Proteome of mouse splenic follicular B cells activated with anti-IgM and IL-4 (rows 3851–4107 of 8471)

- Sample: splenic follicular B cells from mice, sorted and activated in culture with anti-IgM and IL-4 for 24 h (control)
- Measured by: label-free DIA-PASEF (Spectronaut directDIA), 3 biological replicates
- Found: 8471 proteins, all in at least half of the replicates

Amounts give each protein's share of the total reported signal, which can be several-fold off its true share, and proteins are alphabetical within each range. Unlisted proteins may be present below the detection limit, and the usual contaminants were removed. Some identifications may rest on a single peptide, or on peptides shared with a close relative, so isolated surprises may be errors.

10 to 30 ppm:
symbol	protein id
Aars2	Q14CH7
Abraxas1	Q8BPZ8
Acadsb	Q9DBL1
Acox1	Q9R0H0
Adck1	Q9D0L4
Adcy7	P51829
Ahsa2	Q8N9S3
Aida	Q8C4Q6
Ankzf1	Q80UU1
Ap2s1	P62743
Ap5z1	Q3U829
Arap2	Q8BZ05
Arid3a	Q62431
Arid4b	A2CG63
Asap2	Q7SIG6
Ate1	Q9Z2A5
Atp6v1d	P57746
Atp9b	P98195
Banp	Q8VBU8
Bckdhb	Q6P3A8
Bcl2l11	O54918
Bcl7b	Q921K9
Bend3	Q6PAL0
C2cd5	Q7TPS5
C4b	P01029
Cactin	Q9CS00
Camk1d	Q8BW96
Card6	E9PWH2
Casp4	P70343
Ccdc51	Q3URS9
Ccdc86	Q9JJ89
Ccdc88b	Q4QRL3
Ccnl1	Q52KE7
Cd81	P35762
Cd84	Q18PI6
Cdan1	Q8CC12
Cdc27	A2A6Q5
Cdkal1	Q91WE6
Cdkn1b	P46414
Cep250	Q60952
Chmp1a	Q921W0
Chmp7	Q8R1T1
Chp1	P61022
Cic	Q924A2
Cisd3	B1AR13
Clgn	P52194
Clk3	O35492
Cln5	Q3UMW8
Cnih4	Q9CX13
Cnot11	Q9CWN7
Cnot6l	Q8VEG6
Cnpy4	Q8BQ47
Cog8	Q9JJA2
Commd6	Q3V4B5
Crat	P47934
Crem	P27699
Ctu1	Q99J10
Dctn3	Q9Z0Y1
Ddrgk1	Q80WW9
Ddx59	Q9DBN9
Dennd1b	Q3U1T9
Dhdh	Q9DBB8
Dhodh	O35435
Dlg1	Q811D0
Dop1a	Q8BL99
Dph5	Q9CWQ0
Dusp12	Q9D0T2
Dvl2	Q60838
Dyrk1a	Q61214
E2f4	Q8R0K9
Ebf1	Q07802
Elf2	Q9JHC9
Elp4	Q9ER73
Emc4	Q9CZX9
Epsti1	Q8VDI1
Eral1	Q9CZU4
Fadd	Q61160
Fam120c	Q8C3F2
Fam136a	Q9CR98
Fam91a1	Q3UVG3
Fbxo7	Q3U7U3
Fbxw11	Q5SRY7
Ferry3	Q91YN0
Fundc2	Q9D6K8
Galnt4	O08832
Gclm	O09172
Get4	Q9D1H7
Gle1	Q8R322
Gng12	Q9DAS9
Gng2	P63213
Golph3l	Q8R088
Gpaa1	Q9WTK3
Gpatch8	A2A6A1
Grsf1	Q8C5Q4
H1-2	P15864
Hbs1l	Q69ZS7
Hdac7	Q8C2B3
Hemk2	Q6SKR2
Hexim1	Q8R409
Hpcal1	P62748
Hsf1	P38532
Hycc1	Q6P9N1
Il2rg	P34902
Iqcb1	Q8BP00
Irgq	Q8VIM9
Jpt2	Q6PGH2
Kdm3a	Q6PCM1
Kdsr	Q6GV12
Khdc4	Q3TCX3
Klhl14	Q69ZK5
Kras	P32883
Letmd1	Q924L1
Limk2	O54785
Llgl1	Q80Y17
Lyst	P97412
Lzic	Q8K3C3
Lztfl1	Q9JHQ5
Man1a2	P39098
Man1b1	A2AJ15
Map3k1	P53349
Mars2	Q499X9
Mcrs1	Q99L90
Mcu	Q3UMR5
Mea1	Q64327
Med20	Q9R0X0
Mfn1	Q811U4
Micos10	Q7TNS2
Mov10	P23249
Mphosph6	Q9D1Q1
Mrgbp	Q9DAT2
Mrpl50	Q8VDT9
Mrps16	Q9CPX7
Mrps25	Q9D125
Mtrr	Q8C1A3
Mtss1	Q8R1S4
Mvb12a	Q78HU3
Mycbp	Q9EQS3
Naa30	Q8CES0
Nadk2	Q8C5H8
Ncapd2	Q8K2Z4
Ncbp2	Q9CQ49
Ndufa7	Q9Z1P6
Ndufaf2	Q59J78
Nfatc2	Q60591
Nfx1	B1AY10
Niban1	Q3UW53
Nin	Q61043
Nrm	Q8VC65
Nsun5	Q8K4F6
Nudcd2	Q9CQ48
Nudt14	Q9D142
Nudt2	P56380
Nudt3	Q9JI46
Orc3	Q9JK30
Orc4	O88708
Oxr1	Q4KMM3
Oxsm	Q9D404
P01634	P01634
Pacsin1	Q61644
Pbxip1	Q3TVI8
Phlpp1	Q8CHE4
Phykpl	Q8R1K4
Pias1	O88907
Pik3ca	P42337
Polr3f	Q921X6
Polrmt	Q8BKF1
Ppcs	Q8VDG5
Ppfia1	B2RXQ2
Ppil3	Q9D6L8
Ppm1d	Q9QZ67
Ppp1r9b	Q6R891
Ppp3cc	P48455
Ppt1	O88531
Psmf1	Q8BHL8
Pygl	Q9ET01
Q8VE95	Q8VE95
Q91WE4	Q91WE4
Rab22a	P35285
Rad1	Q9QWZ1
Rad18	Q9QXK2
Rai1	Q61818
Rassf5	Q5EBH1
Relch	Q148V7
Rexo2	Q9D8S4
Rheb	Q921J2
Rnf14	Q9JI90
Rpp14	Q9CQH8
Rpp38	Q80UU2
Rps6kb1	Q8BSK8
Rsbn1l	D3Z0K6
Rtn3	Q9ES97
Rtn4ip1	Q924D0
Rubcn	Q80U62
Rubcnl	Q3TD16
Rwdd2b	Q99M03
S100a13	P97352
Senp6	Q6P7W0
Shprh	Q7TPQ3
Sike1	Q9CPR7
Sirt1	Q923E4
Slc12a9	Q99MR3
Slc25a10	Q9QZD8
Slc25a14	Q9Z2B2
Slc25a15	Q9WVD5
Slc25a51	Q5HZI9
Slc37a2	Q9WU81
Slc9a8	Q8R4D1
Snf8	Q9CZ28
Snx15	Q91WE1
Stim2	P83093
Stmn1	P54227
Strn3	Q9ERG2
Stx5	Q8K1E0
Stx8	O88983
Stxbp5	Q8K400
Supt4h1a/Supt4h1b	P63271
Suv39h1	O54864
Tapt1	Q4VBD2
Tbc1d13	Q8R3D1
Tbc1d8b	A3KGB4
Tbp	P29037
Tcf25	Q8R3L2
Terf2	O35144
Thy1	P01831
Timm22	Q9CQ85
Tle4	Q62441
Tmc8	Q7TN58
Tnpo2	Q99LG2
Tram1	Q91V04
Trim27	Q62158
Tubgcp4	Q9D4F8
Tubgcp6	G5E8P0
Txndc12	Q9CQU0
Txnip	Q8BG60
Txnl4a	P83877
Txnrd3	Q99MD6
Ube2h	P62257
Ube3b	Q9ES34
Ubl3	Q9Z2M6
Uchl1	Q9R0P9
Ugcg	O88693
Usf2	Q64705
Usp36	B1AQJ2
Utp3	Q9JI13
Vkorc1l1	Q6TEK5
Wdfy2	Q8BUB4
Wdr45	Q91VM3
Wdr73	Q9CWR1
Whr1	Q9JHN8
Xpc	P51612
Zc3h12d	Q8BIY3
Zc3h7a	E9PWW6
Zmiz2	Q8CIE2
Znf280d	Q68FE8
Znf598	Q80YR4
Znf800	Q0VEE6
Zswim8	Q3UHH1